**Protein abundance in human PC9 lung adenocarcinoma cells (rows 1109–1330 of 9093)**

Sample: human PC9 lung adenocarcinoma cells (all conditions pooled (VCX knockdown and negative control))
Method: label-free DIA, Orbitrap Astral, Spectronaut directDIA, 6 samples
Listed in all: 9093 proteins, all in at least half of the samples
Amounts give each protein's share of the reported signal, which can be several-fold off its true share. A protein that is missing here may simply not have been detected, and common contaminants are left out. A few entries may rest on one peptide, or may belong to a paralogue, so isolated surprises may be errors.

polyglutamine-binding protein 1 isoform 4 (269784729)	200 ppm
26S proteasome non-ATPase regulatory subunit 7 (25777615)	200 ppm
EH domain-containing protein 1 (30240932)	200 ppm
nuclear pore complex protein Nup153 isoform 2 (24430146)	200 ppm
transcription elongation factor B polypeptide 1 isoform a (325652043)	200 ppm
carbonyl reductase (4502601)	200 ppm
mitochondrial import inner membrane translocase subunit TIM44 (33636719)	200 ppm
ADP-ribosylation factor-like protein 1 (4502227)	200 ppm
splicing factor 3B subunit 4 (5032069)	200 ppm
probable global transcription activator SNF2L1 isoform a (21071044)	200 ppm
endothelial differentiation-related factor 1 isoform alpha (4503453)	200 ppm
RANBP2-like and GRIP domain-containing protein 8 (256600210)	200 ppm
Y-box-binding protein 3 isoform a (224586882)	200 ppm
rho GDP-dissociation inhibitor 1 isoform a (297374782)	200 ppm
splicing factor 3B subunit 5 (13775200)	200 ppm
collagen alpha-1(XVII) chain (119829187)	200 ppm
centromere protein F (55770834)	200 ppm
thioredoxin-like protein 1 (4759274)	200 ppm
AP-1 complex subunit beta-1 isoform b (260436860)	200 ppm
serine/arginine repetitive matrix protein 1 (42542379)	200 ppm
26S proteasome non-ATPase regulatory subunit 12 isoform 1 (4506221)	200 ppm
E3 SUMO-protein ligase RanBP2 (150418007)	200 ppm
GTPase KRas isoform b precursor (15718761)	200 ppm
eukaryotic translation initiation factor 1A, X-chromosomal-like (410171122)	190 ppm
NADH dehydrogenase [ubiquinone] 1 beta subcomplex subunit 10 (4758774)	190 ppm
protein GNAS isoform XLas (117938759)	190 ppm
dihydrolipoyllysine-residue acetyltransferase component of pyruvate dehydrogenase complex, mitochondrial precursor (31711992)	190 ppm
actin-related protein 2/3 complex subunit 5-like protein (13569956)	190 ppm
mitochondrial dicarboxylate carrier isoform 2 (20149598)	190 ppm
polyadenylate-binding protein-interacting protein 1 isoform 1 (17511255)	190 ppm
probable ATP-dependent RNA helicase DDX46 (41327773)	190 ppm
elongation factor Ts, mitochondrial isoform 2 precursor (171846268)	190 ppm
50428938	190 ppm
UDP-glucose:glycoprotein glucosyltransferase 1 precursor (9910280)	190 ppm
PRA1 family protein 3 (5453704)	190 ppm
28S ribosomal protein S29, mitochondrial isoform 1 (315434212)	190 ppm
cytochrome c-type heme lyase (285002259)	190 ppm
182 kDa tankyrase-1-binding protein (110556636)	190 ppm
pogo transposable element with ZNF domain isoform 3 (302699211)	190 ppm
vacuolar protein sorting-associated protein 35 (17999541)	190 ppm
beta-parvin isoform b (20127528)	190 ppm
actin-like protein 6A isoform 1 (4757718)	190 ppm
nuclear cap-binding protein subunit 2 isoform 1 (19923387)	190 ppm
long-chain-fatty-acid--CoA ligase 4 isoform 2 (12669909)	190 ppm
multidrug resistance-associated protein 1 (134142337)	190 ppm
coiled-coil domain-containing protein 58 (62988355)	190 ppm
insulin-like growth factor 2 mRNA-binding protein 2 isoform b (56118219)	190 ppm
microtubule-associated protein RP/EB family member 1 (6912494)	190 ppm
ubiquitin-like modifier-activating enzyme 1 (23510340)	190 ppm
tropomyosin alpha-4 chain isoform 2 (4507651)	190 ppm
G protein-regulated inducer of neurite outgrowth 1 (112821681)	190 ppm
NADH dehydrogenase [ubiquinone] flavoprotein 2, mitochondrial precursor (222080062)	190 ppm
2,4-dienoyl-CoA reductase, mitochondrial precursor (4503301)	190 ppm
ubiquitin thioesterase OTUB1 (109148508)	190 ppm
SWI/SNF-related matrix-associated actin-dependent regulator of chromatin subfamily A member 5 (325651836)	190 ppm
NADH dehydrogenase [ubiquinone] 1 alpha subcomplex subunit 5 (4826848)	190 ppm
protein SSX2 (256542319)	190 ppm
NADH dehydrogenase [ubiquinone] 1 beta subcomplex subunit 11, mitochondrial isoform 1 (20127561)	190 ppm
protein FAM98B isoform 1 (109452587)	190 ppm
C-1-tetrahydrofolate synthase, cytoplasmic (222136639)	190 ppm
mitochondrial import receptor subunit TOM22 homolog (9910382)	190 ppm
vimentin (62414289)	190 ppm
putative RNA-binding protein Luc7-like 2 isoform 1 (116812577)	190 ppm
signal recognition particle subunit SRP68 isoform 1 (24497620)	190 ppm
PHD finger protein 6 isoform 1 (62865858)	190 ppm
thymidylate kinase isoform 1 (42544174)	190 ppm
eukaryotic translation initiation factor 2A (54873624)	190 ppm
cytochrome c oxidase assembly protein 3 homolog, mitochondrial (94536771)	190 ppm
malectin precursor (7661948)	190 ppm
matrix metalloproteinase-14 preproprotein (4826834)	190 ppm
cytosol aminopeptidase (41393561)	190 ppm
LETM1 and EF-hand domain-containing protein 1, mitochondrial precursor (6912482)	190 ppm
EH domain-containing protein 4 (21264315)	190 ppm
dynamin-like 120 kDa protein, mitochondrial isoform 7 (224831251)	190 ppm
SUMO-activating enzyme subunit 2 (4885649)	190 ppm
copine-2 (30181236)	190 ppm
BAG family molecular chaperone regulator 3 (14043024)	190 ppm
tetratricopeptide repeat protein 1 (4507711)	190 ppm
caseinolytic peptidase B protein homolog isoform 2 (385719194)	190 ppm
tubulin alpha-1C chain (14389309)	180 ppm
ras-related protein Rab-10 (256222019)	180 ppm
ATP-dependent RNA helicase DDX18 (38327634)	180 ppm
chromosome 15 open reading frame 24 precursor (9910346)	180 ppm
ephrin type-B receptor 3 precursor (17975768)	180 ppm
aminoacyl tRNA synthase complex-interacting multifunctional protein 2 (11125770)	180 ppm
ran-specific GTPase-activating protein (4506407)	180 ppm
mRNA cap guanine-N7 methyltransferase (4506567)	180 ppm
SH3 domain-binding glutamic acid-rich-like protein 3 (13775198)	180 ppm
ras-related protein Rab-5A (19923262)	180 ppm
choline-phosphate cytidylyltransferase A (31543385)	180 ppm
UDP-glucuronosyltransferase 1-6 isoform 1 precursor (45827765)	180 ppm
transcription activator BRG1 isoform B (192807312)	180 ppm
voltage-dependent anion-selective channel protein 3 isoform 1 (25188179)	180 ppm
annexin A8 isoform 2 (91823262)	180 ppm
kinectin isoform a (118498356)	180 ppm
HIG1 domain family member 1A, mitochondrial isoform b (153085470)	180 ppm
6-phosphofructokinase type C isoform 1 (11321601)	180 ppm
AP-2 complex subunit mu isoform a (14917109)	180 ppm
26S proteasome non-ATPase regulatory subunit 3 (25777612)	180 ppm
NADH dehydrogenase [ubiquinone] 1 beta subcomplex subunit 1 (38569473)	180 ppm
protein cornichon homolog 4 isoform 4 (467094446)	180 ppm
actin-related protein 2/3 complex subunit 3 (514052670)	180 ppm
small nuclear ribonucleoprotein E (4507129)	180 ppm
derlin-1 isoform a (13236516)	180 ppm
cold shock domain-containing protein E1 isoform 4 (338968930)	180 ppm
coiled-coil domain-containing protein 134 precursor (13376216)	180 ppm
signal recognition particle 14 kDa protein (149999611)	180 ppm
protein-tyrosine kinase 2-beta isoform b (27886588)	180 ppm
ras-related protein Rab-13 isoform 1 (4506363)	180 ppm
chromobox protein homolog 5 (188035910)	180 ppm
CAAX prenyl protease 1 homolog (18379366)	180 ppm
EH domain-containing protein 2 (21361462)	180 ppm
actin-related protein 2/3 complex subunit 5 isoform 1 (5031593)	180 ppm
ER membrane protein complex subunit 8 isoform 1 (5174615)	180 ppm
integrin beta-6 precursor (9625002)	180 ppm
nuclear pore complex protein Nup205 (57634534)	180 ppm
interferon-induced, double-stranded RNA-activated protein kinase isoform a (208431827)	180 ppm
translocator protein (375065827)	180 ppm
WD repeat-containing protein 43 (157743245)	180 ppm
transcription factor BTF3 isoform B (20070130)	180 ppm
THO complex subunit 2 (125656165)	180 ppm
F-actin-capping protein subunit alpha-2 (5453599)	180 ppm
hematological and neurological expressed 1-like protein (21700763)	180 ppm
Na(+)/H(+) exchange regulatory cofactor NHE-RF1 (4759140)	180 ppm
extended synaptotagmin-2 (45387945)	180 ppm
actin-related protein 3B isoform 1 (9966913)	180 ppm
ceramide synthase 2 (32455256)	180 ppm
pinin (33356174)	180 ppm
phosphoserine aminotransferase isoform 1 (17402893)	180 ppm
signal recognition particle subunit SRP72 isoform 1 (109638749)	180 ppm
replication factor C subunit 2 isoform 1 (31563534)	170 ppm
ATP-dependent RNA helicase DDX50 (13129006)	170 ppm
NADH dehydrogenase [ubiquinone] 1 beta subcomplex subunit 2, mitochondrial precursor (4758778)	170 ppm
PC4 and SFRS1-interacting protein isoform 2 (190014588)	170 ppm
UPF0568 protein C14orf166 (7706322)	170 ppm
N-acetylglucosamine-6-sulfatase precursor (4504061)	170 ppm
serine/threonine-protein phosphatase 2A catalytic subunit beta isoform (57222565)	170 ppm
palmitoyl-protein thioesterase 1 isoform 1 precursor (4506031)	170 ppm
cadherin-1 preproprotein (4757960)	170 ppm
ribosome-binding protein 1 (110611220)	170 ppm
tissue factor isoform 1 precursor (4503641)	170 ppm
3-hydroxyisobutyrate dehydrogenase, mitochondrial precursor (23308751)	170 ppm
plakophilin-3 (6005830)	170 ppm
erlin-2 isoform 1 (6005721)	170 ppm
RNA-binding protein 25 (55741709)	170 ppm
inosine-5'-monophosphate dehydrogenase 1 isoform c (156616279)	170 ppm
aldo-keto reductase family 1 member C1 (5453543)	170 ppm
U4/U6 small nuclear ribonucleoprotein Prp31 (221136939)	170 ppm
39S ribosomal protein L9, mitochondrial (13899231)	170 ppm
peptidyl-prolyl cis-trans isomerase FKBP10 precursor (192448443)	170 ppm
desmoglein-2 preproprotein (116534898)	170 ppm
mycophenolic acid acyl-glucuronide esterase, mitochondrial isoform 1 precursor (8923001)	170 ppm
mitochondrial import receptor subunit TOM5 homolog isoform 1 (49169828)	170 ppm
interferon regulatory factor 2-binding protein 2 isoform A (116734704)	170 ppm
isocitrate dehydrogenase (28178821)	170 ppm
proline-, glutamic acid- and leucine-rich protein 1 isoform 1 (503774453)	170 ppm
tyrosine--tRNA ligase, mitochondrial precursor (94681057)	170 ppm
actin-related protein 2/3 complex subunit 1B (5031601)	170 ppm
methylosome protein 50 (13129110)	170 ppm
39S ribosomal protein L1, mitochondrial precursor (143770802)	170 ppm
testin isoform 2 (23238188)	170 ppm
E3 ubiquitin-protein ligase CHIP (56181387)	170 ppm
39S ribosomal protein L17, mitochondrial (11596859)	170 ppm
nuclear pore complex protein Nup160 (54859722)	170 ppm
dolichyl-phosphate beta-glucosyltransferase isoform 1 (7019323)	170 ppm
protein phosphatase 1G (29826282)	170 ppm
integrin beta-5 precursor (20127446)	170 ppm
ATP-binding cassette sub-family E member 1 (108773784)	170 ppm
phosphatidylinositide phosphatase SAC1 (190014578)	170 ppm
uncharacterized protein C7orf50 (197304710)	170 ppm
replication protein A 70 kDa DNA-binding subunit (4506583)	170 ppm
retinoic acid-induced protein 1 (40807477)	170 ppm
ATP-binding cassette sub-family D member 3 isoform a (4506341)	170 ppm
ribosome biogenesis regulatory protein homolog (14719402)	170 ppm
large proline-rich protein BAG6 isoform a (149158692)	170 ppm
protein XRP2 (170016081)	170 ppm
protein lin-7 homolog C (8922944)	170 ppm
renin receptor precursor (15011918)	170 ppm
midasin (24415404)	170 ppm
mitofusin-2 (189083768)	170 ppm
receptor expression-enhancing protein 5 (115430112)	170 ppm
histidine--tRNA ligase, cytoplasmic isoform 1 (6996014)	170 ppm
WD40 repeat-containing protein SMU1 (109948304)	170 ppm
GTP-binding protein Rheb (5032041)	170 ppm
N-alpha-acetyltransferase 15, NatA auxiliary subunit (17149828)	170 ppm
ribose-phosphate pyrophosphokinase 1 isoform 1 (4506127)	170 ppm
ATP-binding cassette sub-family F member 1 isoform a (69354671)	170 ppm
isovaleryl-CoA dehydrogenase, mitochondrial isoform 1 precursor (226958412)	170 ppm
ras-related protein Rab-34 isoform 5 (222144319)	170 ppm
pachytene checkpoint protein 2 homolog isoform 1 (11321607)	170 ppm
putative ATP-dependent RNA helicase DHX30 isoform 1 (20336294)	170 ppm
ataxin-2-like protein isoform A (27262647)	170 ppm
nucleoporin Nup37 (34222121)	160 ppm
twinfilin-1 isoform 2 (334724463)	160 ppm
polymerase delta-interacting protein 2 (7661672)	160 ppm
E3 UFM1-protein ligase 1 (24308039)	160 ppm
omega-amidase NIT2 (9910460)	160 ppm
NADH dehydrogenase [ubiquinone] 1 alpha subcomplex subunit 9, mitochondrial precursor (6681764)	160 ppm
ubiquitin-conjugating enzyme E2 K isoform 1 (4885417)	160 ppm
methylmalonate-semialdehyde dehydrogenase [acylating], mitochondrial isoform 1 precursor (11095441)	160 ppm
vacuolar protein sorting-associated protein VTA1 homolog (21361741)	160 ppm
la-related protein 4 isoform a (283046701)	160 ppm
procollagen-lysine,2-oxoglutarate 5-dioxygenase 3 precursor (4505891)	160 ppm
U4/U6 small nuclear ribonucleoprotein Prp4 isoform 1 (24431950)	160 ppm
tyrosine--tRNA ligase, cytoplasmic (4507947)	160 ppm
AP-2 complex subunit sigma isoform AP17 (70906430)	160 ppm
39S ribosomal protein L15, mitochondrial (7661806)	160 ppm
prostaglandin F2 receptor negative regulator precursor (41152506)	160 ppm
lysophosphatidylcholine acyltransferase 1 (33946291)	160 ppm
cytochrome c oxidase assembly factor 6 homolog isoform 1 (61175258)	160 ppm
protein phosphatase methylesterase 1 isoform b (409971401)	160 ppm
20150706	160 ppm
clathrin interactor 1 isoform 2 (7661968)	160 ppm
transmembrane protein 258 (7656934)	160 ppm
peroxiredoxin-2 (32189392)	160 ppm
probable ATP-dependent RNA helicase DDX23 (41327771)	160 ppm
protein FAM105A (9506641)	160 ppm
cohesin subunit SA-2 isoform a (112789528)	160 ppm
nucleoside diphosphate kinase A isoform a (38045913)	160 ppm
succinate dehydrogenase cytochrome b560 subunit, mitochondrial isoform 1 precursor (4506863)	160 ppm
acylglycerol kinase, mitochondrial precursor (8922701)	160 ppm
caveolin-2 isoform a (4557413)	160 ppm